## Uncharacterized protein (MRPL40), Sus scrofa

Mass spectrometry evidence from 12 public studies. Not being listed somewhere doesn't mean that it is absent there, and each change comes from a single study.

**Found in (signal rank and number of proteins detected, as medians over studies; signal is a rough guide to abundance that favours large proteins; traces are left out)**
* longissimus dorsi muscle [rank 1500 of 5100 (1 study)]
* ileum [rank 1200 of 3300 (1 study)]
* proximal colon [rank 1300 of 3500 (1 study)]
* anterior pituitary cells [rank 1800 of 6400 (1 study)]
* jejunum [rank 1400 of 3500 (1 study)]
* duodenum [rank 1400 of 3500 (1 study)]
* heart left ventricle [rank 1400 of 3500 (1 study)]
* left ventricle [rank 1700 of 5000 (1 study)]
* right ventricle [rank 1800 of 5000 (1 study)]
* IPEC-J2 cells [rank 1200 of 2000 (1 study)]
* pancreatic ductal organoids [rank 2600 of 8300 (1 study)]
* distal colon [rank 1700 of 3200 (1 study)]
* granulosa cells [rank 2000 of 4300 (1 study)]
* right atrium [rank 2200 of 5200 (1 study)]
* left atrium [rank 2300 of 5200 (1 study)]
* stomach pylorus [rank 1800 of 3000 (1 study)]
* liver [rank 2900 of 5600 (1 study)]
* pancreas [rank 3200 of 6500 (2 studies, 3000 to 3400)]
* lung [rank 4200 of 6100 (1 study)]

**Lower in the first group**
* longissimus dorsi muscle of small-body Lijiang pigs | 6 months vs 0 months old, small-body Lijiang pigs | 2.8-fold (n=3)